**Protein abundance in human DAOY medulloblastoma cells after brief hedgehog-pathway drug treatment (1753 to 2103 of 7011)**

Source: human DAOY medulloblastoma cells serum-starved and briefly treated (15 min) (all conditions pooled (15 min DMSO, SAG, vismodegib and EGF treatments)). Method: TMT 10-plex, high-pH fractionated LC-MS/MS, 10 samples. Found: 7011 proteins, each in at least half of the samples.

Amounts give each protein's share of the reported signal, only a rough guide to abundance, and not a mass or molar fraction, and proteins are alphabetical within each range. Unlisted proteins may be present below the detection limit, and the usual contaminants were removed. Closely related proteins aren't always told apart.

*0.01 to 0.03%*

| gene | accession | protein |
| --- | --- | --- |
| AARS2 | Q5JTZ9 | Alanine--tRNA ligase, mitochondrial |
| ACAD9 | Q9H845 | Complex I assembly factor ACAD9, mitochondrial |
| ACOT7 | O00154 | Cytosolic acyl coenzyme A thioester hydrolase |
| ACOX1 | Q15067 | Peroxisomal acyl-coenzyme A oxidase 1 |
| ACSS3 | Q9H6R3 | Acyl-CoA synthetase short-chain family member 3, mitochondrial |
| AFG2A | Q8NB90 | ATPase family gene 2 protein homolog A |
| AGFG1 | P52594 | Arf-GAP domain and FG repeat-containing protein 1 |
| AGK | Q53H12 | Acylglycerol kinase, mitochondrial |
| AKAP8 | O43823 | A-kinase anchor protein 8 |
| AKT1 | P31749 | RAC-alpha serine/threonine-protein kinase |
| ALDH4A1 | P30038 | Delta-1-pyrroline-5-carboxylate dehydrogenase, mitochondrial |
| ALDOA | P04075 | Fructose-bisphosphate aldolase A |
| ALKBH5 | Q6P6C2 | RNA demethylase ALKBH5 |
| ANLN | Q9NQW6 | Anillin |
| AP3B1 | O00203 | AP-3 complex subunit beta-1 |
| ARFGAP2 | Q8N6H7 | ADP-ribosylation factor GTPase-activating protein 2 |
| ARHGAP18 | Q8N392 | Rho GTPase-activating protein 18 |
| ARHGEF2 | Q92974 | Rho guanine nucleotide exchange factor 2 |
| ASCC3 | Q8N3C0 | Activating signal cointegrator 1 complex subunit 3 |
| ASPSCR1 | Q9BZE9 | Tether containing UBX domain for GLUT4 |
| ATG16L1 | Q676U5 | Autophagy-related protein 16-1 |
| ATP5ME | P56385 | ATP synthase F(0) complex subunit e, mitochondrial |
| ATP6V1G1 | O75348 | V-type proton ATPase subunit G 1 |
| BAG3 | O95817 | BAG family molecular chaperone regulator 3 |
| BNIP1 | Q12981 | Vesicle transport protein SEC20 |
| BUD31 | P41223 | Protein BUD31 homolog |
| CAB39 | Q9Y376 | Calcium-binding protein 39 |
| CAT | P04040 | Catalase |
| CCDC6 | Q16204 | Coiled-coil domain-containing protein 6 |
| CD2AP | Q9Y5K6 | CD2-associated protein |
| CDK11B | P21127 | Cyclin-dependent kinase 11B |
| CDK5RAP3 | Q96JB5 | CDK5 regulatory subunit-associated protein 3 |
| CELF1 | Q92879 | CUGBP Elav-like family member 1 |
| CERT1 | Q9Y5P4 | Ceramide transfer protein |
| CHERP | Q8IWX8 | Calcium homeostasis endoplasmic reticulum protein |
| CHLSN | Q9BRJ6 | Protein cholesin |
| CHMP1A | Q9HD42 | Charged multivesicular body protein 1a |
| CHMP3 | Q9Y3E7 | Charged multivesicular body protein 3 |
| CISD1 | Q9NZ45 | CDGSH iron-sulfur domain-containing protein 1 |
| CLCC1 | Q96S66 | Chloride channel CLIC-like protein 1 |
| CLIP2 | Q9UDT6 | CAP-Gly domain-containing linker protein 2 |
| CMAS | Q8NFW8 | N-acylneuraminate cytidylyltransferase |
| COA7 | Q96BR5 | Cytochrome c oxidase assembly factor 7 |
| COL1A2 | P08123 | Collagen alpha-2(I) chain |
| COPZ1 | P61923 | Coatomer subunit zeta-1 |
| COX7A2 | P14406 | Cytochrome c oxidase subunit 7A2, mitochondrial |
| CPD | O75976 | Carboxypeptidase D |
| CPSF2 | Q9P2I0 | Cleavage and polyadenylation specificity factor subunit 2 |
| CPSF3 | Q9UKF6 | Cleavage and polyadenylation specificity factor subunit 3 |
| CRAT | P43155 | Carnitine O-acetyltransferase |
| CRMP1 | Q14194 | Dihydropyrimidinase-related protein 1 |
| CRNKL1 | Q9BZJ0 | Crooked neck-like protein 1 |
| CRTAP | O75718 | Cartilage-associated protein |
| CRYZL1 | O95825 | Quinone oxidoreductase-like protein 1 |
| CTNNBL1 | Q8WYA6 | Beta-catenin-like protein 1 |
| CTSL | P07711 | Procathepsin L |
| CWC27 | Q6UX04 | Spliceosome-associated protein CWC27 homolog |
| DAP3 | P51398 | Small ribosomal subunit protein mS29 |
| DCAF13 | Q9NV06 | DDB1- and CUL4-associated factor 13 |
| DCTN3 | O75935 | Dynactin subunit 3 |
| DCUN1D5 | Q9BTE7 | DCN1-like protein 5 |
| DDX47 | Q9H0S4 | Probable ATP-dependent RNA helicase DDX47 |
| DHCR7 | Q9UBM7 | 7-dehydrocholesterol reductase |
| DHRS4 | Q9BTZ2 | Dehydrogenase/reductase SDR family member 4 |
| DHX30 | Q7L2E3 | ATP-dependent RNA helicase DHX30 |
| DIP2B | Q9P265 | Disco-interacting protein 2 homolog B |
| DNAH8 | Q96JB1 | Dynein axonemal heavy chain 8 |
| DNAJC13 | O75165 | DnaJ homolog subfamily C member 13 |
| DNAJC3 | Q13217 | DnaJ homolog subfamily C member 3 |
| DNTTIP2 | Q5QJE6 | Deoxynucleotidyltransferase terminal-interacting protein 2 |
| DOCK7 | Q96N67 | Dedicator of cytokinesis protein 7 |
| DPY30 | Q9C005 | Protein dpy-30 homolog |
| DPYSL2 | Q16555 | Dihydropyrimidinase-related protein 2 |
| DPYSL5 | Q9BPU6 | Dihydropyrimidinase-related protein 5 |
| DSG2 | Q14126 | Desmoglein-2 |
| ECI2 | O75521 | Enoyl-CoA delta isomerase 2 |
| EGFR | P00533 | Epidermal growth factor receptor |
| EIF2B4 | Q9UI10 | Translation initiation factor eIF2B subunit delta |
| EIF6 | P56537 | Eukaryotic translation initiation factor 6 |
| ENAH | Q8N8S7 | Protein enabled homolog |
| EPHB2 | P29323 | Ephrin type-B receptor 2 |
| ESYT2 | A0FGR8 | Extended synaptotagmin-2 |
| ETHE1 | O95571 | Persulfide dioxygenase ETHE1, mitochondrial |
| EXD2 | Q9NVH0 | Exonuclease 3'-5' domain-containing protein 2 |
| EXOC7 | Q9UPT5 | Exocyst complex component 7 |
| EXOSC3 | Q9NQT5 | Exosome complex component RRP40 |
| F11R | Q9Y624 | Junctional adhesion molecule A |
| FAM3C | Q92520 | Protein FAM3C |
| FAM98A | Q8NCA5 | Protein FAM98A |
| FKBP7 | Q9Y680 | Peptidyl-prolyl cis-trans isomerase FKBP7 |
| FKBP8 | Q14318 | Peptidyl-prolyl cis-trans isomerase FKBP8 |
| FKBP9 | O95302 | Peptidyl-prolyl cis-trans isomerase FKBP9 |
| FLAD1 | Q8NFF5 | FAD synthase |
| FMR1 | Q06787 | Fragile X messenger ribonucleoprotein 1 |
| FOXK2 | Q01167 | Forkhead box protein K2 |
| FOXRED1 | Q96CU9 | FAD-dependent oxidoreductase domain-containing protein 1 |
| FSTL1 | Q12841 | Follistatin-related protein 1 |
| GADD45GIP1 | Q8TAE8 | Large ribosomal subunit protein mL64 |
| GALE | Q14376 | UDP-glucose 4-epimerase |
| GALNT14 | Q96FL9 | Polypeptide N-acetylgalactosaminyltransferase 14 |
| GALNT2 | Q10471 | Polypeptide N-acetylgalactosaminyltransferase 2 |
| GALNT7 | Q86SF2 | N-acetylgalactosaminyltransferase 7 |
| GAR1 | Q9NY12 | H/ACA ribonucleoprotein complex subunit 1 |
| GATAD2A | Q86YP4 | Transcriptional repressor p66-alpha |
| GBE1 | Q04446 | 1,4-alpha-glucan-branching enzyme |
| GEMIN5 | Q8TEQ6 | Gem-associated protein 5 |
| GET3 | O43681 | ATPase GET3 |
| GFPT1 | Q06210 | Glutamine--fructose-6-phosphate aminotransferase [isomerizing] 1 |
| GGPS1 | O95749 | Geranylgeranyl pyrophosphate synthase |
| GLUL | P15104 | Glutamine synthetase |
| GNAI3 | P08754 | Guanine nucleotide-binding protein G(i) subunit alpha-3 |
| GNAO1 | P09471 | Guanine nucleotide-binding protein G(o) subunit alpha |
| GNL2 | Q13823 | Nucleolar GTP-binding protein 2 |
| GOLGA1 | Q92805 | Golgin subfamily A member 1 |
| GOLGA3 | Q08378 | Golgin subfamily A member 3 |
| GPATCH11 | Q8N954 | G patch domain-containing protein 11 |
| GSDME | O60443 | Gasdermin-E |
| GTF2F2 | P13984 | General transcription factor IIF subunit 2 |
| HAT1 | O14929 | Histone acetyltransferase type B catalytic subunit |
| HDAC2 | Q92769 | Histone deacetylase 2 |
| HDHD2 | Q9H0R4 | Haloacid dehalogenase-like hydrolase domain-containing protein 2 |
| HEBP2 | Q9Y5Z4 | Heme-binding protein 2 |
| HIBADH | P31937 | 3-hydroxyisobutyrate dehydrogenase, mitochondrial |
| HLCS | P50747 | Biotin--protein ligase |
| HMGCL | P35914 | Hydroxymethylglutaryl-CoA lyase, mitochondrial |
| HNRNPH2 | P55795 | Heterogeneous nuclear ribonucleoprotein H2 |
| HNRNPLL | Q8WVV9 | Heterogeneous nuclear ribonucleoprotein L-like |
| HS2ST1 | Q7LGA3 | Heparan sulfate 2-O-sulfotransferase 1 |
| HSPA2 | P54652 | Heat shock-related 70 kDa protein 2 |
| HSPA4L | O95757 | Heat shock 70 kDa protein 4L |
| HSPB8 | Q9UJY1 | Heat shock protein beta-8 |
| HSPBP1 | Q9NZL4 | Hsp70-binding protein 1 |
| IDH3B | O43837 | Isocitrate dehydrogenase [NAD] subunit beta, mitochondrial |
| INTS3 | Q68E01 | Integrator complex subunit 3 |
| IPO4 | Q8TEX9 | Importin-4 |
| IRF2BP1 | Q8IU81 | Interferon regulatory factor 2-binding protein 1 |
| IRF2BP2 | Q7Z5L9 | Interferon regulatory factor 2-binding protein 2 |
| ISOC1 | Q96CN7 | Isochorismatase domain-containing protein 1 |
| ISYNA1 | Q9NPH2 | Inositol-3-phosphate synthase 1 |
| ITGA6 | P23229 | Integrin alpha-6 |
| ITPA | Q9BY32 | Inosine triphosphate pyrophosphatase |
| IWS1 | Q96ST2 | Protein IWS1 homolog |
| JPT2 | Q9H910 | Jupiter microtubule associated homolog 2 |
| JUP | P14923 | Junction plakoglobin |
| KANK2 | Q63ZY3 | KN motif and ankyrin repeat domain-containing protein 2 |
| KIAA2013 | Q8IYS2 | Uncharacterized protein KIAA2013 |
| KIF23 | Q02241 | Kinesin-like protein KIF23 |
| LACTB2 | Q53H82 | Endoribonuclease LACTB2 |
| LAS1L | Q9Y4W2 | Ribosomal biogenesis protein LAS1L |
| LIG1 | P18858 | DNA ligase 1 |
| LIMCH1 | Q9UPQ0 | LIM and calponin homology domains-containing protein 1 |
| LLPH | Q9BRT6 | Protein LLP homolog |
| LRP1 | Q07954 | Prolow-density lipoprotein receptor-related protein 1 |
| LRRC40 | Q9H9A6 | Leucine-rich repeat-containing protein 40 |
| LSM14A | Q8ND56 | Protein LSM14 homolog A |
| LSM8 | O95777 | U6 snRNA-associated Sm-like protein LSm8 |
| MACF1 | Q9UPN3 | Microtubule-actin cross-linking factor 1, isoforms 1/2/3/4/5 |
| MAD2L1 | Q13257 | Mitotic spindle assembly checkpoint protein MAD2A |
| MAGEC1 | O60732 | Melanoma-associated antigen C1 |
| MAP4K4 | O95819 | Mitogen-activated protein kinase kinase kinase kinase 4 |
| MAPKAPK2 | P49137 | MAP kinase-activated protein kinase 2 |
| MEPCE | Q7L2J0 | 7SK snRNA methylphosphate capping enzyme |
| METTL3 | Q86U44 | N(6)-adenosine-methyltransferase catalytic subunit METTL3 |
| MICU1 | Q9BPX6 | Calcium uptake protein 1, mitochondrial |
| MMUT | P22033 | Methylmalonyl-CoA mutase, mitochondrial |
| MPST | P25325 | 3-mercaptopyruvate sulfurtransferase |
| MRI1 | Q9BV20 | Methylthioribose-1-phosphate isomerase |
| MRPL1 | Q9BYD6 | Large ribosomal subunit protein uL1m |
| MRPL19 | P49406 | Large ribosomal subunit protein bL19m |
| MRPL37 | Q9BZE1 | Large ribosomal subunit protein mL37 |
| MRPL38 | Q96DV4 | Large ribosomal subunit protein mL38 |
| MRPL43 | Q8N983 | Large ribosomal subunit protein mL43 |
| MRPL58 | Q14197 | Large ribosomal subunit protein mL62 |
| MRPS5 | P82675 | Small ribosomal subunit protein uS5m |
| MTIF2 | P46199 | Translation initiation factor IF-2, mitochondrial |
| MTX2 | O75431 | Metaxin-2 |
| MUL1 | Q969V5 | Mitochondrial ubiquitin ligase activator of NFKB 1 |
| MX1 | P20591 | Interferon-induced GTP-binding protein Mx1 |
| NAB2 | Q15742 | NGFI-A-binding protein 2 |
| NAGA | P17050 | Alpha-N-acetylgalactosaminidase |
| NAXE | Q8NCW5 | NAD(P)H-hydrate epimerase |
| NBDY | A0A0U1RRE5 | Negative regulator of P-body association |
| NCLN | Q969V3 | BOS complex subunit NCLN |
| NDC1 | Q9BTX1 | Nucleoporin NDC1 |
| NEXN | Q0ZGT2 | Nexilin |
| NFKB2 | Q00653 | Nuclear factor NF-kappa-B p100 subunit |
| NFYC | Q13952 | Nuclear transcription factor Y subunit gamma |
| NIF3L1 | Q9GZT8 | NIF3-like protein 1 |
| NOC3L | Q8WTT2 | Nucleolar complex protein 3 homolog |
| NOL10 | Q9BSC4 | Nucleolar protein 10 |
| NOL7 | Q9UMY1 | U3 small nucleolar RNA-associated protein NOL7 |
| NOP9 | Q86U38 | Nucleolar protein 9 |
| NRAS | P01111 | GTPase NRas |
| NRDC | O43847 | Nardilysin |
| NSRP1 | Q9H0G5 | Nuclear speckle splicing regulatory protein 1 |
| NT5C2 | P49902 | Cytosolic purine 5'-nucleotidase |
| NT5DC1 | Q5TFE4 | 5'-nucleotidase domain-containing protein 1 |
| NUDCD1 | Q96RS6 | NudC domain-containing protein 1 |
| NXF1 | Q9UBU9 | Nuclear RNA export factor 1 |
| OAS3 | Q9Y6K5 | 2'-5'-oligoadenylate synthase 3 |
| OPTN | Q96CV9 | Optineurin |
| ORC2 | Q13416 | Origin recognition complex subunit 2 |
| OXA1L | Q15070 | Mitochondrial inner membrane protein OXA1L |
| P0DN79 | P0DN79 |  |
| P3H1 | Q32P28 | Prolyl 3-hydroxylase 1 |
| PAK2 | Q13177 | Serine/threonine-protein kinase PAK 2 |
| PAM16 | Q9Y3D7 | Mitochondrial import inner membrane translocase subunit TIM16 |
| PBDC1 | Q9BVG4 | Protein PBDC1 |
| PCCA | P05165 | Propionyl-CoA carboxylase alpha chain, mitochondrial |
| PCOLCE | Q15113 | Procollagen C-endopeptidase enhancer 1 |
| PDCL3 | Q9H2J4 | Phosducin-like protein 3 |
| PDIA5 | Q14554 | Protein disulfide-isomerase A5 |
| PDLIM3 | Q53GG5 | PDZ and LIM domain protein 3 |
| PDPR | Q8NCN5 | Pyruvate dehydrogenase phosphatase regulatory subunit, mitochondrial |
| PDS5A | Q29RF7 | Sister chromatid cohesion protein PDS5 homolog A |
| PDS5B | Q9NTI5 | Sister chromatid cohesion protein PDS5 homolog B |
| PELP1 | Q8IZL8 | Proline-, glutamic acid- and leucine-rich protein 1 |
| PGM3 | O95394 | Phosphoacetylglucosamine mutase |
| PHF6 | Q8IWS0 | PHD finger protein 6 |
| PLCG1 | P19174 | 1-phosphatidylinositol 4,5-bisphosphate phosphodiesterase gamma-1 |
| PLIN4 | Q96Q06 | Perilipin-4 |
| PMM2 | O15305 | Phosphomannomutase 2 |
| PNO1 | Q9NRX1 | RNA-binding protein PNO1 |
| POFUT2 | Q9Y2G5 | GDP-fucose protein O-fucosyltransferase 2 |
| POGLUT1 | Q8NBL1 | Protein O-glucosyltransferase 1 |
| POLR2E | P19388 | DNA-directed RNA polymerases I, II, and III subunit RPABC1 |
| PPCS | Q9HAB8 | Phosphopantothenate--cysteine ligase |
| PPP1R7 | Q15435 | Protein phosphatase 1 regulatory subunit 7 |
| PPP2R5D | Q14738 | Serine/threonine-protein phosphatase 2A 56 kDa regulatory subunit delta isoform |
| PPP3CA | Q08209 | Protein phosphatase 3 catalytic subunit alpha |
| PPP4C | P60510 | Serine/threonine-protein phosphatase 4 catalytic subunit |
| PPWD1 | Q96BP3 | Peptidylprolyl isomerase domain and WD repeat-containing protein 1 |
| PRKACB | P22694 | cAMP-dependent protein kinase catalytic subunit beta |
| PRP4K | Q13523 | Serine/threonine-protein kinase PRP4 homolog |
| PRPF3 | O43395 | U4/U6 small nuclear ribonucleoprotein Prp3 |
| PRXL2A | Q9BRX8 | Peroxiredoxin-like 2A |
| PSME3IP1 | Q9GZU8 | PSME3-interacting protein |
| PUM3 | Q15397 | Pumilio homolog 3 |
| PWP2 | Q15269 | Periodic tryptophan protein 2 homolog |
| PXN | P49023 | Paxillin |
| RAB10 | P61026 | Ras-related protein Rab-10 |
| RAI14 | Q9P0K7 | Ankycorbin |
| RALGAPB | Q86X10 | Ral GTPase-activating protein subunit beta |
| RBBP5 | Q15291 | Retinoblastoma-binding protein 5 |
| RBM12B | Q8IXT5 | RNA-binding protein 12B |
| RBM27 | Q9P2N5 | RNA-binding protein 27 |
| RBM28 | Q9NW13 | RNA-binding protein 28 |
| RBM6 | P78332 | RNA-binding protein 6 |
| RCN2 | Q14257 | Reticulocalbin-2 |
| RETSAT | Q6NUM9 | All-trans-retinol 13,14-reductase |
| REXO2 | Q9Y3B8 | Oligoribonuclease, mitochondrial |
| RFC3 | P40938 | Replication factor C subunit 3 |
| RFC5 | P40937 | Replication factor C subunit 5 |
| RPA2 | P15927 | Replication protein A 32 kDa subunit |
| RPL7L1 | Q6DKI1 | Ribosomal protein uL30-like |
| S100A2 | P29034 | Protein S100-A2 |
| S100A4 | P26447 | Protein S100-A4 |
| SACM1L | Q9NTJ5 | Phosphatidylinositol-3-phosphatase SAC1 |
| SAR1A | Q9NR31 | Small COPII coat GTPase SAR1A |
| SCAMP1 | O15126 | Secretory carrier-associated membrane protein 1 |
| SCARB2 | Q14108 | Lysosome membrane protein 2 |
| SCRIB | Q14160 | Protein scribble homolog |
| SDAD1 | Q9NVU7 | Protein SDA1 homolog |
| SDF2 | Q99470 | Stromal cell-derived factor 2 |
| SDSL | Q96GA7 | Serine dehydratase-like |
| SEL1L | Q9UBV2 | Protein sel-1 homolog 1 |
| SENP3 | Q9H4L4 | Sentrin-specific protease 3 |
| SEPTIN8 | Q92599 | Septin-8 |
| SFSWAP | Q12872 | Splicing factor, suppressor of white-apricot homolog |
| SFXN3 | Q9BWM7 | Sideroflexin-3 |
| SH3PXD2B | A1X283 | SH3 and PX domain-containing protein 2B |
| SHMT1 | P34896 | Serine hydroxymethyltransferase, cytosolic |
| SLC16A1 | P53985 | Monocarboxylate transporter 1 |
| SLC25A4 | P12235 | ADP/ATP translocase 1 |
| SLC39A7 | Q92504 | Zinc transporter SLC39A7 |
| SLFN5 | Q08AF3 | Schlafen family member 5 |
| SLIRP | Q9GZT3 | SRA stem-loop-interacting RNA-binding protein, mitochondrial |
| SLK | Q9H2G2 | STE20-like serine/threonine-protein kinase |
| SMC6 | Q96SB8 | Structural maintenance of chromosomes protein 6 |
| SNAP29 | O95721 | Synaptosomal-associated protein 29 |
| SNRPC | P09234 | U1 small nuclear ribonucleoprotein C |
| SNX1 | Q13596 | Sorting nexin-1 |
| SNX27 | Q96L92 | Sorting nexin-27 |
| SNX4 | O95219 | Sorting nexin-4 |
| SORT1 | Q99523 | Sortilin |
| SOX9 | P48436 | Transcription factor SOX-9 |
| SPATS2L | Q9NUQ6 | SPATS2-like protein |
| SPCS3 | P61009 | Signal peptidase complex subunit 3 |
| SPIN1 | Q9Y657 | Spindlin-1 |
| SRSF11 | Q05519 | Serine/arginine-rich splicing factor 11 |
| SRSF2 | Q01130 | Serine/arginine-rich splicing factor 2 |
| STT3B | Q8TCJ2 | Dolichyl-diphosphooligosaccharide--protein glycosyltransferase subunit STT3B |
| STUB1 | Q9UNE7 | E3 ubiquitin-protein ligase CHIP |
| STX5 | Q13190 | Syntaxin-5 |
| STXBP5 | Q5T5C0 | Syntaxin-binding protein 5 |
| SUMF2 | Q8NBJ7 | Inactive C-alpha-formylglycine-generating enzyme 2 |
| TAGLN | Q01995 | Transgelin |
| TAX1BP1 | Q86VP1 | Tax1-binding protein 1 |
| TBC1D23 | Q9NUY8 | TBC1 domain family member 23 |
| TBCC | Q15814 | Tubulin-specific chaperone C |
| TCAF1 | Q9Y4C2 | TRPM8 channel-associated factor 1 |
| TCEA1 | P23193 | Transcription elongation factor A protein 1 |
| TCEAL4 | Q96EI5 | Transcription elongation factor A protein-like 4 |
| TEX2 | Q8IWB9 | Testis-expressed protein 2 |
| THEM6 | Q8WUY1 | Protein THEM6 |
| TIMM13 | Q9Y5L4 | Mitochondrial import inner membrane translocase subunit Tim13 |
| TKFC | Q3LXA3 | Triokinase/FMN cyclase |
| TM9SF4 | Q92544 | Transmembrane 9 superfamily member 4 |
| TMA7 | Q9Y2S6 | Translation machinery-associated protein 7 |
| TMCO1 | Q9UM00 | Calcium load-activated calcium channel |
| TMEM165 | Q9HC07 | Putative divalent cation/proton antiporter TMEM165 |
| TMEM43 | Q9BTV4 | Transmembrane protein 43 |
| TNKS1BP1 | Q9C0C2 | 182 kDa tankyrase-1-binding protein |
| TNS3 | Q68CZ2 | Tensin-3 |
| TOMM5 | Q8N4H5 | Mitochondrial import receptor subunit TOM5 homolog |
| TOP2B | Q02880 | DNA topoisomerase 2-beta |
| TOX4 | O94842 | TOX high mobility group box family member 4 |
| TPD52 | P55327 | Tumor protein D52 |
| TPX2 | Q9ULW0 | Targeting protein for Xklp2 |
| TRIQK | Q629K1 | Triple QxxK/R motif-containing protein |
| TRMT5 | Q32P41 | tRNA (guanine(37)-N(1))-methyltransferase |
| UBE2O | Q9C0C9 | (E3-independent) E2 ubiquitin-conjugating enzyme |
| UBE4B | O95155 | Ubiquitin conjugation factor E4 B |
| UNK | Q9C0B0 | RING finger protein unkempt homolog |
| UROD | P06132 | Uroporphyrinogen decarboxylase |
| USP39 | Q53GS9 | Ubiquitin carboxyl-terminal hydrolase 39 |
| UTP3 | Q9NQZ2 | Something about silencing protein 10 |
| UTRN | P46939 | Utrophin |
| VAV2 | P52735 | Guanine nucleotide exchange factor VAV2 |
| VPS25 | Q9BRG1 | Vacuolar protein-sorting-associated protein 25 |
| VPS35L | Q7Z3J2 | VPS35 endosomal protein-sorting factor-like |
| VPS53 | Q5VIR6 | Vacuolar protein sorting-associated protein 53 homolog |
| WBP2 | Q969T9 | WW domain-binding protein 2 |
| WDR12 | Q9GZL7 | Ribosome biogenesis protein WDR12 |
| WDR18 | Q9BV38 | WD repeat-containing protein 18 |
| WDR33 | Q9C0J8 | pre-mRNA 3' end processing protein WDR33 |
| WDR4 | P57081 | tRNA (guanine-N(7)-)-methyltransferase non-catalytic subunit WDR4 |
| WDR70 | Q9NW82 | WD repeat-containing protein 70 |
| WDR74 | Q6RFH5 | WD repeat-containing protein 74 |
| WIPF2 | Q8TF74 | WAS/WASL-interacting protein family member 2 |
| XRN2 | Q9H0D6 | 5'-3' exoribonuclease 2 |
| YBX1 | P67809 | Y-box-binding protein 1 |
| YIPF5 | Q969M3 | Protein YIPF5 |
| YTHDC2 | Q9H6S0 | 3'-5' RNA helicase YTHDC2 |
| YTHDF2 | Q9Y5A9 | YTH domain-containing family protein 2 |
| YY1 | P25490 | Transcriptional repressor protein YY1 |
| ZFPL1 | O95159 | Zinc finger protein-like 1 |
| ZMPSTE24 | O75844 | CAAX prenyl protease 1 homolog |
| ZNF207 | O43670 | BUB3-interacting and GLEBS motif-containing protein ZNF207 |
| ZNF579 | Q8NAF0 | Zinc finger protein 579 |
| ZNF787 | Q6DD87 | Zinc finger protein 787 |